## PP_3148 Glutamine synthetase, putative in Pseudomonas putida

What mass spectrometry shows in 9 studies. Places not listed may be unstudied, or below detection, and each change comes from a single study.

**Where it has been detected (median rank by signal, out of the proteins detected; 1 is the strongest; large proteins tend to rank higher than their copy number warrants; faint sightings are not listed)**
cultured cells | no. 1100 of 2000 (6 studies, 860 to 1700)

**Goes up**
24 h vs 8 h in tubes [Pseudomonas putida KT2440 engineered strain 2595]: quantified only in tube 24 h (n=3)
48 h vs 8 h in tubes [Pseudomonas putida KT2440 engineered strain 2595]: quantified only in tube 48 h (n=3)
30 mM NaF vs no NaF in PP_3125 deletion [Pseudomonas putida KT2440 cells in early exponential growth]: 4x (n=3)
0.2 mM NaF vs no NaF in crcB deletion [Pseudomonas putida KT2440 cells in early exponential growth]: 4.4x (n=3)
acetate-evolved clone vs parental strain, both grown in 100 mM acetate [genome-reduced Pseudomonas putida KT2440 SEM1.4 cells grown on acetate minimal medium]: 3.1x (n=4)
gacA E197K and fabB L77P double mutant vs parental strain, both grown in 100 mM acetate [genome-reduced Pseudomonas putida KT2440 SEM1.4 cells grown on acetate minimal medium]: 3.1x (n=4)

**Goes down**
p-coumarate added to D-alanine and L-malate vs D-alanine and L-malate alone [engineered Pseudomonas putida KT2440 strain grown in M9 minimal medium]: quantified only in alanine + malate (n=3)